== QC Glutaminyl-peptide cyclotransferase, Drosophila melanogaster ==

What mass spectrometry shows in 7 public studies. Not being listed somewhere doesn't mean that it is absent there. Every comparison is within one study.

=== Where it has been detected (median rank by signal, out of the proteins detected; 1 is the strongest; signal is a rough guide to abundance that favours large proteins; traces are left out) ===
  preblastoderm embryo extract	no. 1300 of 2500 (1 study)
  prepupa	no. 2300 of 6900 (1 study)
  larva	no. 2000 of 5000 (1 study)
  head	no. 2600 of 5300 (3 studies, 2300 to 2800)
  testis	no. 3500 of 5700 (1 study)

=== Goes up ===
  indirect flight muscles of adult Drosophila melanogaster; salm knockdown vs wild type: 2.2-fold (n=2)
  Drosophila melanogaster prepupae; Lsp2 knockdown vs control: 1.6-fold (n=6)